# TG 20:5_42:9

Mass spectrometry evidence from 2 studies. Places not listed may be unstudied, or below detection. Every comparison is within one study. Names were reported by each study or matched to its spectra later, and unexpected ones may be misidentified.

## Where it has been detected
liver tumor (Mus musculus)  1 study

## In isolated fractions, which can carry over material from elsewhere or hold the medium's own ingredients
SH-SY5Y cells, endolysosomes (Homo sapiens)  1 study

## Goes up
high fat diet vs control diet, both PBS injected — liver of adult male C57BL/6N mice — 7.3-fold (n=4)